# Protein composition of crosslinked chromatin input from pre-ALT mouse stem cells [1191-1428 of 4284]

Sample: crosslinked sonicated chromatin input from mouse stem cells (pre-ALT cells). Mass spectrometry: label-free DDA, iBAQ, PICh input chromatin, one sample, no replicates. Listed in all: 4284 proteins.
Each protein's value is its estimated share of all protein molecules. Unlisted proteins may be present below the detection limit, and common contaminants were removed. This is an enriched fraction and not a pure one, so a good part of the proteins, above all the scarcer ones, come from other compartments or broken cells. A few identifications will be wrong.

gene name	description	abundance (ppm)
Gtpbp4	GTP-binding protein 4	48
Pdcd6ip	Programmed cell death 6-interacting protein	48
Dync1li1	Cytoplasmic dynein 1 light intermediate chain 1	48
Nup98	Nuclear pore complex protein Nup98-Nup96	48
Eed	Polycomb protein EED	47
Pawr	PRKC apoptosis WT1 regulator protein	47
Cpsf3	Cleavage and polyadenylation specificity factor subunit 3	47
Xrcc5	X-ray repair cross-complementing protein 5	47
Ttc9c	Tetratricopeptide repeat protein 9C	47
Dnmt1	DNA (cytosine-5)-methyltransferase 1	47
Pitpnb	Phosphatidylinositol transfer protein beta isoform	47
FPPCON_ENSBTAP00000007350		47
Rabggta	Geranylgeranyl transferase type-2 subunit alpha	47
Cstf2	Cleavage stimulation factor subunit 2	47
Dnpep	Aspartyl aminopeptidase	47
Capns1	Calpain small subunit 1	47
Arhgap1	Rho GTPase-activating protein 1	47
Ppie	Peptidyl-prolyl cis-trans isomerase E	47
Chmp4c	Charged multivesicular body protein 4c	47
Ncbp2	Nuclear cap-binding protein subunit 2	47
Cip2a	Protein CIP2A	46
Cd2bp2	CD2 antigen cytoplasmic tail-binding protein 2	46
Rps6ka1	Ribosomal protein S6 kinase alpha-1	46
Pes1	Pescadillo homolog	46
Mrpl38	Large ribosomal subunit protein mL38	46
Sumo3	Small ubiquitin-related modifier 3	46
Gtse1	G2 and S phase-expressed protein 1	46
Kifc1	Kinesin-like protein KIFC1	46
Las1l	Ribosomal biogenesis protein LAS1L	46
Aldoc	Fructose-bisphosphate aldolase C	45
Gins4	DNA replication complex GINS protein SLD5	45
Nop16	Nucleolar protein 16	45
Lancl1	Glutathione S-transferase LANCL1	45
Exosc8	Exosome complex component RRP43	45
Sec22b	Vesicle-trafficking protein SEC22b	45
Mlf2	Myeloid leukemia factor 2	45
Armc10	Armadillo repeat-containing protein 10	45
Drap1	Dr1-associated corepressor	45
Armc6	Armadillo repeat-containing protein 6	45
Ap2a1	AP-2 complex subunit alpha-1	45
Acy1	Aminoacylase-1	44
Coro1b	Coronin-1B	44
Aldh16a1	Aldehyde dehydrogenase family 16 member A1	44
Dnajc11	DnaJ homolog subfamily C member 11	44
Cops5	COP9 signalosome complex subunit 5	44
Stxbp2	Syntaxin-binding protein 2	44
Emc2	ER membrane protein complex subunit 2	44
Lactb2	Endoribonuclease LACTB2	44
Cops8	COP9 signalosome complex subunit 8	44
Dnmt3b	DNA (cytosine-5)-methyltransferase 3B	44
Chtop	Chromatin target of PRMT1 protein	44
Mrpl1	Large ribosomal subunit protein uL1m	44
Fdps	Farnesyl pyrophosphate synthase	43
Map2k2	Dual specificity mitogen-activated protein kinase kinase 2	43
Mycbp	c-Myc-binding protein	43
Chaf1b	Chromatin assembly factor 1 subunit B	43
Nacc1	Nucleus accumbens-associated protein 1	43
Eif3m	Eukaryotic translation initiation factor 3 subunit M	43
Sec13	Protein SEC13 homolog	43
Tnpo1	Transportin-1	43
Vps26a	Vacuolar protein sorting-associated protein 26A	43
Ap2s1	AP-2 complex subunit sigma	43
Itpa	Inosine triphosphate pyrophosphatase	42
Dnaja1	DnaJ homolog subfamily A member 1	42
Cpne3	Copine-3	42
Lsg1	Large subunit GTPase 1 homolog	42
Gpn1	GPN-loop GTPase 1	42
Nup133	Nuclear pore complex protein Nup133	42
Nrf1	Nuclear respiratory factor 1	42
Prpsap1	Phosphoribosyl pyrophosphate synthase-associated protein 1	42
Hsd17b14	L-fucose dehydrogenase	42
Srpra	Signal recognition particle receptor subunit alpha	42
Sec31a	Protein transport protein Sec31A	42
Ncapd2	Condensin complex subunit 1	42
Pak2	Serine/threonine-protein kinase PAK 2	42
Ube2z	Ubiquitin-conjugating enzyme E2 Z	42
Rbpj	Recombining binding protein suppressor of hairless	42
Ociad1	OCIA domain-containing protein 1	42
Ube2v2	Ubiquitin-conjugating enzyme E2 variant 2	42
Dlat	Dihydrolipoyllysine-residue acetyltransferase component of pyruvate dehydrogenase complex, mitochondrial	42
Ppm1a	Protein phosphatase 1A	41
Mapk3	Mitogen-activated protein kinase 3	41
Nup43	Nucleoporin Nup43	41
Tom1	Target of Myb1 membrane trafficking protein	41
Natd1	Protein NATD1	41
Mtx2	Metaxin-2	41
Pole3	DNA polymerase epsilon subunit 3	41
Timm44	Mitochondrial import inner membrane translocase subunit TIM44	41
Rbm25	RNA-binding protein 25	41
Pgp	Glycerol-3-phosphate phosphatase	41
Pnpo	Pyridoxine-5'-phosphate oxidase	41
Dpysl2	Dihydropyrimidinase-related protein 2	41
Prpf6	Pre-mRNA-processing factor 6	41
Ndufb11	NADH dehydrogenase [ubiquinone] 1 beta subcomplex subunit 11, mitochondrial	41
Mpst	3-mercaptopyruvate sulfurtransferase	40
Lig1	DNA ligase 1	40
Tpm4	Tropomyosin alpha-4 chain	40
Manf	Mesencephalic astrocyte-derived neurotrophic factor	40
Rad50	DNA repair protein RAD50	40
Rsu1	Ras suppressor protein 1	40
Mrps5	Small ribosomal subunit protein uS5m	40
Bacc1	BPTF-associated chromatin complex component 1	40
Ssr1	Translocon-associated protein subunit alpha	40
Rras2	Ras-related protein R-Ras2	40
Cox7a2l	Cytochrome c oxidase subunit 7A2-like, mitochondrial	40
Tarbp2	RISC-loading complex subunit TARBP2	40
Aarsd1	Alanyl-tRNA editing protein Aarsd1	40
Nucb1	Nucleobindin-1	40
Acp6	Lysophosphatidic acid phosphatase type 6	40
Mta2	Metastasis-associated protein MTA2	40
Dkc1	H/ACA ribonucleoprotein complex subunit DKC1	39
Prpf3	U4/U6 small nuclear ribonucleoprotein Prp3	39
Akap1	A-kinase anchor protein 1, mitochondrial	39
Cdc23	Cell division cycle protein 23 homolog	39
Dhrs1	Dehydrogenase/reductase SDR family member 1	39
Cstf3	Cleavage stimulation factor subunit 3	39
Trip13	Pachytene checkpoint protein 2 homolog	39
Uso1	General vesicular transport factor p115	39
Nup214	Nuclear pore complex protein Nup214	39
Arpc1b	Actin-related protein 2/3 complex subunit 1B	39
Cpne1	Copine-1	39
Usp9x	Ubiquitin carboxyl-terminal hydrolase 9X	39
Tubb3	Tubulin beta-3 chain	39
Ythdf3	YTH domain-containing family protein 3	39
Me2	NAD-dependent malic enzyme, mitochondrial	39
Carnmt1	Carnosine N-methyltransferase	39
Prrc2c	Protein PRRC2C	39
Eif4g2	Eukaryotic translation initiation factor 4 gamma 2	39
Dhodh	Dihydroorotate dehydrogenase (quinone), mitochondrial	39
Ndufs3	NADH dehydrogenase [ubiquinone] iron-sulfur protein 3, mitochondrial	39
Idh3b	Isocitrate dehydrogenase	39
Dcun1d5	DCN1-like protein 5	39
Dlgap5	Disks large-associated protein 5	38
Ostf1	Osteoclast-stimulating factor 1	38
E2f4	Transcription factor E2F4	38
Echs1	Enoyl-CoA hydratase, mitochondrial	38
Ddx39a	ATP-dependent RNA helicase DDX39A	38
Csrp1	Cysteine and glycine-rich protein 1	38
Atp6v0d1	V-type proton ATPase subunit d 1	38
Sf1	Splicing factor 1	38
Nxf1	Nuclear RNA export factor 1	38
Rbm34	RNA-binding protein 34	38
Jup	Junction plakoglobin	38
Aurkb	Aurora kinase B	38
Hdgfl2	Hepatoma-derived growth factor-related protein 2	38
Map1s	Microtubule-associated protein 1S	38
Erlin2	Erlin-2	38
Brd4	Bromodomain-containing protein 4	38
Acads	Short-chain specific acyl-CoA dehydrogenase, mitochondrial	38
Tmed9	Transmembrane emp24 domain-containing protein 9	38
Gpx1	Glutathione peroxidase 1	37
Dlst	Dihydrolipoyllysine-residue succinyltransferase component of 2-oxoglutarate dehydrogenase complex, mitochondrial	37
Jmjd6	Bifunctional arginine demethylase and lysyl-hydroxylase JMJD6	37
Pfdn5	Prefoldin subunit 5	37
Rrs1	Ribosome biogenesis regulatory protein homolog	37
Sde2	Splicing regulator SDE2	37
Pdcl	Phosducin-like protein	37
Ik	Protein Red	37
Lgals3	Galectin-3	37
Parp1	Poly [ADP-ribose] polymerase 1	37
Hdlbp	Vigilin	37
Rnaseh2a	Ribonuclease H2 subunit A	37
Pitrm1	Presequence protease, mitochondrial	37
Yif1b	Protein YIF1B	37
Smarca4	SWI/SNF-related matrix-associated actin-dependent regulator of chromatin subfamily A member 4	37
Rprd1b	Regulation of nuclear pre-mRNA domain-containing protein 1B	37
Afg2a	ATPase family gene 2 protein homolog A	37
Adprh	ADP-ribosylhydrolase ARH1	37
Hint2	Adenosine 5'-monophosphoramidase HINT2	37
Adissp	Adipose-secreted signaling protein	37
Limd2	LIM domain-containing protein 2	37
Hcfc1	Host cell factor 1	36
Glyr1	Cytokine-like nuclear factor N-PAC	36
Ckap5	Cytoskeleton-associated protein 5	36
Lin28a	Protein lin-28 homolog A	36
Ncbp1	Nuclear cap-binding protein subunit 1	36
Kif2a	Kinesin-like protein KIF2A	36
Gcn1	Stalled ribosome sensor GCN1	36
Sh3gl1	Endophilin-A2	36
Wbp2	WW domain-binding protein 2	36
Elavl2/Elavl4	ELAV-like protein 2	36
Wdr12	Ribosome biogenesis protein WDR12	36
Sri	Sorcin	36
Tcea3	Transcription elongation factor A protein 3	36
Pald1	Paladin	36
Vps26b	Vacuolar protein sorting-associated protein 26B	36
Timm9	Mitochondrial import inner membrane translocase subunit Tim9	36
Rwdd4	RWD domain-containing protein 4	36
Gins2	DNA replication complex GINS protein PSF2	36
Dap3	Small ribosomal subunit protein mS29	36
Pmpcb	Mitochondrial-processing peptidase subunit beta	36
Cops2	COP9 signalosome complex subunit 2	36
Stk24	Serine/threonine-protein kinase 24	36
Seh1l	Nucleoporin SEH1	35
Ubl7	Ubiquitin-like protein 7	35
Mdn1	Midasin	35
Utp14a	U3 small nucleolar RNA-associated protein 14 homolog A	35
Plin3	Perilipin-3	35
Prpf40a	Pre-mRNA-processing factor 40 homolog A	35
Akr1a1	Aldo-keto reductase family 1 member A1	35
Elac2	Zinc phosphodiesterase ELAC protein 2	35
Tjp1	Tight junction protein 1	35
Mlec	Malectin	35
Ap1b1	AP-1 complex subunit beta-1	35
Larp1	La-related protein 1	35
Pabpn1	Polyadenylate-binding protein 2	35
Psmb10	Proteasome subunit beta type-10	35
Smarce1	SWI/SNF-related matrix-associated actin-dependent regulator of chromatin subfamily E member 1	35
Acad9	Complex I assembly factor ACAD9, mitochondrial	35
Eef1akmt1	EEF1A lysine methyltransferase 1	35
Trnt1	CCA tRNA nucleotidyltransferase 1, mitochondrial	35
Crk	Adapter molecule crk	35
Hnrnph2	Heterogeneous nuclear ribonucleoprotein H2	35
Dppa5a/Dppa5b	Developmental pluripotency-associated protein 5A	34
Rabif	Guanine nucleotide exchange factor MSS4	34
Crocc	Rootletin	34
Dhcr24	Delta(24)-sterol reductase	34
Prune1	Exopolyphosphatase PRUNE1	34
Gnl3	Guanine nucleotide-binding protein-like 3	34
Ncln	BOS complex subunit NCLN	34
Slc29a1	Equilibrative nucleoside transporter 1	34
Ppp1r12a	Protein phosphatase 1 regulatory subunit 12A	34
Ccdc47	PAT complex subunit CCDC47	34
Uri1	Unconventional prefoldin RPB5 interactor	34
Nudt16l1	Tudor-interacting repair regulator protein	34
Polr2a	DNA-directed RNA polymerase II subunit RPB1	34
Mvp	Major vault protein	34
Anxa4	Annexin A4	34
Ctu2	Cytoplasmic tRNA 2-thiolation protein 2	34
Fkbp8	Peptidyl-prolyl cis-trans isomerase FKBP8	34
Gna11	Guanine nucleotide-binding protein subunit alpha-11	34
Fam169a	Soluble lamin-associated protein of 75 kDa	34
Cat	Catalase	34
Ubr7	Putative E3 ubiquitin-protein ligase UBR7	33
Exosc2	Exosome complex component RRP4	33
Tsnax	Translin-associated protein X	33
Ash2l	Set1/Ash2 histone methyltransferase complex subunit ASH2	33
Spcs2	Signal peptidase complex subunit 2	33